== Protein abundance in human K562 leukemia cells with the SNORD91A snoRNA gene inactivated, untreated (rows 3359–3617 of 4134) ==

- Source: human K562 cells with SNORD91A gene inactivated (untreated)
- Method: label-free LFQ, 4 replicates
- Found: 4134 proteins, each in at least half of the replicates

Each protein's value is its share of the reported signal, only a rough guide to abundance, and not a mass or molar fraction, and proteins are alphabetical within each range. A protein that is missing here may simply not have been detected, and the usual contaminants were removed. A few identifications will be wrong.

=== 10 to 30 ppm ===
Mitochondrial potassium channel ATP-binding subunit (ABCB8) [Q9NUT2]; Multidrug resistance-associated protein 1 (ABCC1) [P33527]; 1-acylglycerol-3-phosphate O-acyltransferase ABHD5 (ABHD5) [Q8WTS1]; Short/branched chain specific acyl-CoA dehydrogenase, mitochondrial (ACADSB) [P45954]; Actin-related protein 5 (ACTR5) [Q9H9F9]; 2-aminoethanethiol dioxygenase (ADO) [Q96SZ5]; ADP-dependent glucokinase (ADPGK) [Q9BRR6]; Adenylate kinase 4, mitochondrial (AK4) [P27144]; RAC-alpha serine/threonine-protein kinase (AKT1) [P31749]; Anoctamin-10 (ANO10) [Q9NW15]; Annexin A3 (ANXA3) [P12429]; Annexin A4 (ANXA4) [P09525]; Annexin A6 (ANXA6) [P08133]; Brefeldin A-inhibited guanine nucleotide-exchange protein 1 (ARFGEF1) [Q9Y6D6]; BRISC and BRCA1-A complex member 1 (BABAM1) [Q9NWV8]; 2-oxoisovalerate dehydrogenase subunit alpha, mitochondrial (BCKDHA) [P12694]; Polycomb complex protein BMI-1 (BMI1) [P35226]; BRCA1-associated protein (BRAP) [Q7Z569]; BRI3-binding protein (BRI3BP) [Q8WY22]; BUD13 homolog (BUD13) [Q9BRD0]; Ester hydrolase C11orf54 (C11orf54) [Q9H0W9]; UPF0598 protein C8orf82 (C8orf82) [Q6P1X6]; Splicing factor Cactin (CACTIN) [Q8WUQ7].
Chromobox protein homolog 2 (CBX2) [Q14781]; Chromobox protein homolog 8 (CBX8) [Q9HC52]; Coiled-coil domain-containing protein 137 (CCDC137) [Q6PK04]; Coiled-coil domain-containing protein 22 (CCDC22) [O60826]; Cyclin-A2 (CCNA2) [P20248]; Cyclin-H (CCNH) [P51946]; Serine/threonine-protein kinase MRCK beta (CDC42BPB) [Q9Y5S2]; Cell division cycle-associated protein 2 (CDCA2) [Q69YH5]; Sororin (CDCA5) [Q96FF9]; Centromere protein C (CENPC) [Q03188]; Chromodomain-helicase-DNA-binding protein 8 (CHD8) [Q9HCK8]; Inhibitor of nuclear factor kappa-B kinase subunit alpha (CHUK) [O15111]; Cytosolic iron-sulfur assembly component 2B (CIAO2B) [Q9Y3D0]; Cip1-interacting zinc finger protein (CIZ1) [Q9ULV3]; H(+)/Cl(-) exchange transporter 7 (CLCN7) [P51798]; CAP-Gly domain-containing linker protein 1 (CLIP1) [P30622]; CCR4-NOT transcription complex subunit 6-like (CNOT6L/CNOT6) [Q96LI5]; Protein canopy homolog 3 (CNPY3) [Q9BT09]; Cytochrome c oxidase assembly factor 7 (COA7) [Q96BR5]; Conserved oligomeric Golgi complex subunit 5 (COG5) [Q9UP83]; CXXC-type zinc finger protein 1 (CXXC1) [Q9P0U4]; Cytochrome b5 (CYB5A) [P00167]; Cytochrome P450 20A1 (CYP20A1) [Q6UW02].
DDB1- and CUL4-associated factor 1 (DCAF1) [Q9Y4B6]; Probable ATP-dependent RNA helicase DDX28 (DDX28) [Q9NUL7]; C-myc promoter-binding protein (DENND4A) [Q7Z401]; Disks large homolog 1 (DLG1) [Q12959]; DnaJ homolog subfamily C member 5 (DNAJC5) [Q9H3Z4]; 2-(3-amino-3-carboxypropyl)histidine synthase subunit 1 (DPH1) [Q9BZG8]; Dolichol-phosphate mannosyltransferase subunit 3 (DPM3) [Q9P2X0]; Kinetochore-associated protein DSN1 homolog (DSN1) [Q9H410]; D-aminoacyl-tRNA deacylase 1 (DTD1) [Q8TEA8]; Dual specificity tyrosine-phosphorylation-regulated kinase 1A (DYRK1A/DYRK1B) [Q13627]; Protein ecdysoneless homolog (ECD) [O95905]; Selenocysteine-specific elongation factor (EEFSEC) [P57772]; EH domain-containing protein 2 (EHD2) [Q9NZN4]; Elongator complex protein 5 (ELP5) [Q8TE02]; Protein phosphatase EYA3 (EYA3) [Q99504]; Protein FAM3C (FAM3C) [Q92520]; FAST kinase domain-containing protein 1, mitochondrial (FASTKD1) [Q53R41]; F-box only protein 30 (FBXO30) [Q8TB52]; Protein farnesyltransferase subunit beta (FNTB) [P49356]; Forkhead box protein K2 (FOXK2) [Q01167]; Ferric-chelate reductase 1 (FRRS1) [Q6ZNA5]; Alpha-ketoglutarate-dependent dioxygenase FTO (FTO) [Q9C0B1]; Plasma alpha-L-fucosidase (FUCA2) [Q9BTY2].
N-acetylgalactosaminyltransferase 7 (GALNT7) [Q86SF2]; GRIP and coiled-coil domain-containing protein 2 (GCC2) [Q8IWJ2]; Geranylgeranyl pyrophosphate synthase (GGPS1) [O95749]; Glycerol-3-phosphate acyltransferase 4 (GPAT4) [Q86UL3]; G patch domain-containing protein 4 (GPATCH4) [Q5T3I0]; G patch domain-containing protein 8 (GPATCH8) [Q9UKJ3]; Gephyrin (GPHN) [Q9NQX3]; Golgi pH regulator B (GPR89B/GPR89A) [P0CG08]; General transcription factor 3C polypeptide 3 (GTF3C3) [Q9Y5Q9]; HAUS augmin-like complex subunit 6 (HAUS6) [Q7Z4H7]; Histone deacetylase 3 (HDAC3) [O15379]; Histone deacetylase 7 (HDAC7) [Q8WUI4]; Haloacid dehalogenase-like hydrolase domain-containing protein 2 (HDHD2) [Q9H0R4]; Adenosine 5'-monophosphoramidase HINT3 (HINT3) [Q9NQE9]; HIRA-interacting protein 3 (HIRIP3) [Q9BW71]; Sarcoplasmic reticulum histidine-rich calcium-binding protein (HRC) [P23327]; (3R)-3-hydroxyacyl-CoA dehydrogenase (HSD17B8) [Q92506]; Integrator complex subunit 4 (INTS4) [Q96HW7]; Interleukin-1 receptor-associated kinase 1 (IRAK1) [P51617]; Interleukin-1 receptor-associated kinase 4 (IRAK4) [Q9NWZ3]; Probable E3 ubiquitin-protein ligase IRF2BPL (IRF2BPL) [Q9H1B7]; E3 ubiquitin-protein ligase Itchy homolog (ITCH) [Q96J02]; KH homology domain-containing protein 4 (KHDC4) [Q7Z7F0].
DNA/RNA-binding protein KIN17 (KIN) [O60870]; Kinesin light chain 2 (KLC2) [Q9H0B6]; Kelch-like protein 18 (KLHL18) [O94889]; Outer kinetochore KNL1 complex subunit KNL1 (KNL1) [Q8NG31]; Protein KRI1 homolog (KRI1) [Q8N9T8]; Kinase suppressor of Ras 1 (KSR1) [Q8IVT5]; L-2-hydroxyglutarate dehydrogenase, mitochondrial (L2HGDH) [Q9H9P8]; LETM1 domain-containing protein 1 (LETMD1) [Q6P1Q0]; Macoilin (MACO1) [Q8N5G2]; Mitotic spindle assembly checkpoint protein MAD1 (MAD1L1) [Q9Y6D9]; E3 ubiquitin-protein transferase MAEA (MAEA) [Q7L5Y9]; Lysosomal alpha-mannosidase (MAN2B1) [O00754]; Dual specificity mitogen-activated protein kinase kinase 7 (MAP2K7) [O14733]; Mitogen-activated protein kinase 8 (MAPK8) [P45983]; Microtubule-associated protein RP/EB family member 3 (MAPRE3) [Q9UPY8]; Methyl-CpG-binding domain protein 2 (MBD2) [Q9UBB5]; Acyl-coenzyme A thioesterase MBLAC2 (MBLAC2) [Q68D91]; Germinal-center associated nuclear protein (MCM3AP) [O60318]; Calcium uniporter protein, mitochondrial (MCU) [Q8NE86]; Methyl-CpG-binding protein 2 (MECP2) [P51608]; Mediator of RNA polymerase II transcription subunit 1 (MED1) [Q15648]; Mediator of RNA polymerase II transcription subunit 24 (MED24) [O75448]; Mitochondrial fission factor (MFF) [Q9GZY8].
GATOR2 complex protein MIOS (MIOS) [Q9NXC5]; Vacuolar fusion protein MON1 homolog B (MON1B) [Q7L1V2]; ATPase MORC2 (MORC2) [Q9Y6X9]; rRNA methyltransferase 3, mitochondrial (MRM3) [Q9HC36]; Large ribosomal subunit protein uL10m (MRPL10) [Q7Z7H8]; Large ribosomal subunit protein bL17m (MRPL17) [Q9NRX2]; Large ribosomal subunit protein uL18m (MRPL18) [Q9H0U6]; Large ribosomal subunit protein bL28m (MRPL28) [Q13084]; Large ribosomal subunit protein mL44 (MRPL44) [Q9H9J2]; Large ribosomal subunit protein uL29m (MRPL47) [Q9HD33]; Magnesium transporter MRS2 homolog, mitochondrial (MRS2) [Q9HD23]; DNA mismatch repair protein Msh3 (MSH3) [P20585]; Methionine synthase (MTR) [Q99707]; Unconventional myosin-Ic (MYO1C) [O00159]; Nucleus accumbens-associated protein 1 (NACC1) [Q96RE7]; Alpha-N-acetylgalactosaminidase (NAGA) [P17050]; Nuclear prelamin A recognition factor (NARF) [Q9UHQ1]; Neurochondrin (NCDN) [Q9UBB6]; Nuclear receptor corepressor 1 (NCOR1) [O75376]; NADH dehydrogenase [ubiquinone] 1 alpha subcomplex subunit 2 (NDUFA2) [O43678]; NADH dehydrogenase [ubiquinone] 1 alpha subcomplex subunit 5 (NDUFA5) [Q16718]; Acyl carrier protein, mitochondrial (NDUFAB1) [O14561]; Protein arginine methyltransferase NDUFAF7, mitochondrial (NDUFAF7) [Q7L592].
NADH dehydrogenase [ubiquinone] 1 beta subcomplex subunit 11, mitochondrial (NDUFB11) [Q9NX14]; E3 ubiquitin-protein ligase NEDD4-like (NEDD4L) [Q96PU5]; Serine/threonine-protein kinase Nek7 (NEK7/NEK6) [Q8TDX7]; Nestin (NES) [P48681]; N-myc-interactor (NMI) [Q13287]; Nitric oxide-associated protein 1 (NOA1) [Q8NC60]; NEDD8 ultimate buster 1 (NUB1) [Q9Y5A7]; Protein numb homolog (NUMB) [P49757]; P antigen family member 1 (PAGE1) [O75459]; Probable proline--tRNA ligase, mitochondrial (PARS2) [Q7L3T8]; Protein PAT1 homolog 1 (PATL1) [Q86TB9]; Propionyl-CoA carboxylase beta chain, mitochondrial (PCCB) [P05166]; Prenylcysteine oxidase 1-like (PCYOX1L) [Q8NBM8]; Phosducin-like protein (PDCL) [Q13371]; [Pyruvate dehydrogenase (acetyl-transferring)] kinase isozyme 1, mitochondrial (PDK1) [Q15118]; Astrocytic phosphoprotein PEA-15 (PEA15) [Q15121]; Peroxisomal ATPase PEX6 (PEX6) [Q13608]; Phosphatase and actin regulator 4 (PHACTR4) [Q8IZ21]; Polyhomeotic-like protein 2 (PHC2) [Q8IXK0]; PHD finger protein 3 (PHF3) [Q92576]; E3 SUMO-protein ligase PIAS1 (PIAS1) [O75925]; PIN2/TERF1-interacting telomerase inhibitor 1 (PINX1) [Q96BK5]; Phosphomevalonate kinase (PMVK) [Q15126].
Pogo transposable element with ZNF domain (POGZ) [Q7Z3K3]; DNA polymerase epsilon catalytic subunit A (POLE) [Q07864]; DNA-directed RNA polymerase III subunit RPC3 (POLR3C) [Q9BUI4]; Liprin-alpha-1 (PPFIA1) [Q13136]; Serine/threonine-protein phosphatase 4 regulatory subunit 3B (PPP4R3B) [Q5MIZ7]; Prostaglandin reductase 2 (PTGR2) [Q8N8N7]; Glutamyl-tRNA(Gln) amidotransferase subunit A, mitochondrial (QRSL1) [Q9H0R6]; Geranylgeranyl transferase type-2 subunit beta (RABGGTB) [P53611]; E3 ubiquitin-protein ligase RAD18 (RAD18) [Q9NS91]; Probable arginine--tRNA ligase, mitochondrial (RARS2) [Q5T160]; Probable RNA-binding protein 19 (RBM19) [Q9Y4C8]; RNA binding motif protein, X-linked-like-1 (RBMXL1) [Q96E39]; Arginine-glutamic acid dipeptide repeats protein (RERE) [Q9P2R6]; MHC class II regulatory factor RFX1 (RFX1) [P22670]; Mitochondrial Rho GTPase 1 (RHOT1) [Q8IXI2]; E3 ubiquitin-protein transferase RMND5A (RMND5A) [Q9H871]; E3 ubiquitin-protein ligase RNF113A (RNF113A) [O15541]; E3 ubiquitin-protein ligase RNF123 (RNF123) [Q5XPI4]; E3 ubiquitin-protein ligase RNF138 (RNF138) [Q8WVD3]; E3 ubiquitin-protein ligase RNF14 (RNF14) [Q9UBS8]; RING-box protein 2 (RNF7) [Q9UBF6]; mRNA-capping enzyme (RNGTT) [O60942]; Rho-associated protein kinase 1 (ROCK1) [Q13464].
Tyrosine-protein kinase transmembrane receptor ROR2 (ROR2) [Q01974]; Ribonuclease P protein subunit p25-like protein (RPP25L) [Q8N5L8]; Ras-related GTP-binding protein C (RRAGC/RRAGD) [Q9HB90]; RUS family member 1 (RUSF1) [Q96GQ5]; Protein SAAL1 (SAAL1) [Q96ER3]; Sex comb on midleg-like protein 2 (SCML2) [Q9UQR0]; Protein SCO1 homolog, mitochondrial (SCO1) [O75880]; Secernin-3 (SCRN3) [Q0VDG4]; Serine dehydratase-like (SDSL) [Q96GA7]; Protein transport protein Sec61 subunit gamma (SEC61G) [P60059]; Histone-lysine N-methyltransferase SETD1A (SETD1A) [O15047]; Sphingosine-1-phosphate lyase 1 (SGPL1) [O95470]; NAD-dependent protein deacetylase sirtuin-2 (SIRT2) [Q8IXJ6]; Mitochondrial glutathione transporter SLC25A40 (SLC25A40) [Q8TBP6]; Proton-coupled zinc antiporter SLC30A9, mitochondrial (SLC30A9) [Q6PML9]; Pre-mRNA-splicing factor SLU7 (SLU7) [O95391]; SWI/SNF-related matrix-associated actin-dependent regulator of chromatin subfamily A member 2 (SMARCA2) [P51531]; Transcription factor Sp1 (SP1) [P08047]; Nuclear autoantigen Sp-100 (SP100) [P23497]; Transcription factor Sp3 (SP3) [Q02447]; Spastin (SPAST) [Q9UBP0]; Protein spinster homolog 1 (SPNS1) [Q9H2V7]; Protein sprouty homolog 4 (SPRY4) [Q9C004].
Serum response factor-binding protein 1 (SRFBP1) [Q8NEF9]; Stonin-2 (STON2) [Q8WXE9]; SURP and G-patch domain-containing protein 1 (SUGP1) [Q8IWZ8]; Tyrosine-protein kinase SYK (SYK) [P43405]; Transforming acidic coiled-coil-containing protein 1 (TACC1) [O75410]; Transcription initiation factor TFIID subunit 6 (TAF6) [P49848]; Protein TASOR (TASOR) [Q9UK61]; TBC1 domain family member 24 (TBC1D24) [Q9ULP9]; Terminal nucleotidyltransferase 4B (TENT4B) [Q8NDF8]; Transcription factor Dp-1 (TFDP1) [Q14186]; Complex I assembly factor TIMMDC1, mitochondrial (TIMMDC1) [Q9NPL8]; Bax inhibitor 1 (TMBIM6) [P55061]; Transmembrane protein 245 (TMEM245) [Q9H330]; Cell cycle control protein 50A (TMEM30A) [Q9NV96]; Transmembrane protein 41A (TMEM41A) [Q96HV5]; Protein disulfide-isomerase TMX3 (TMX3) [Q96JJ7]; Target of Myb1 membrane trafficking protein (TOM1) [O60784]; Torsin-1A (TOR1A) [O14656]; EKC/KEOPS complex subunit TP53RK (TP53RK) [Q96S44]; Protein-tyrosine sulfotransferase 2 (TPST2) [O60704]; Trafficking protein particle complex subunit 12 (TRAPPC12) [Q8WVT3]; Trafficking protein particle complex subunit 8 (TRAPPC8) [Q9Y2L5]; Zinc finger protein RFP (TRIM27) [P14373].
E3 ubiquitin-protein ligase TRIM56 (TRIM56) [Q9BRZ2]; TSC22 domain family protein 2 (TSC22D2) [O75157]; Translocator protein (TSPO) [P30536]; Dual specificity protein kinase TTK (TTK) [P33981]; Gamma-tubulin complex component 2 (TUBGCP2) [Q9BSJ2]; Gamma-tubulin complex component 3 (TUBGCP3) [Q96CW5]; Terminal uridylyltransferase 7 (TUT7) [Q5VYS8]; Twinfilin-1 (TWF1) [Q12792]; Ubiquitin-like protein 7 (UBL7) [Q96S82]; E3 ubiquitin-protein ligase UBR2 (UBR2) [Q8IWV8]; Ufm1-specific protease 2 (UFSP2) [Q9NUQ7]; Cytochrome b-c1 complex subunit 8 (UQCRQ) [O14949]; Unconventional prefoldin RPB5 interactor 1 (URI1) [O94763]; Ubiquitin carboxyl-terminal hydrolase 16 (USP16) [Q9Y5T5]; Ubiquitin carboxyl-terminal hydrolase 19 (USP19) [O94966]; VPS35 endosomal protein-sorting factor-like (VPS35L) [Q7Z3J2]; Vam6/Vps39-like protein (VPS39) [Q96JC1]; Vacuolar protein sorting-associated protein 51 homolog (VPS51) [Q9UID3]; WD repeat and FYVE domain-containing protein 1 (WDFY1) [Q8IWB7]; WD repeat-containing protein 11 (WDR11) [Q9BZH6]; Integrator complex assembly factor WDR73 (WDR73) [Q6P4I2]; Serine/threonine-protein kinase WNK4 (WNK4) [Q96J92]; Telomerase Cajal body protein 1 (WRAP53) [Q9BUR4].
5'-3' exoribonuclease 1 (XRN1) [Q8IZH2]; Zinc finger CCCH domain-containing protein 7A (ZC3H7A) [Q8IWR0]; Zinc finger CCCH domain-containing protein 7B (ZC3H7B) [Q9UGR2]; Zinc finger C3H1 domain-containing protein (ZFC3H1) [O60293]; E3 ubiquitin-protein ligase ZFP91 (ZFP91) [Q96JP5]; Zinc finger MYM-type protein 3 (ZMYM3) [Q14202].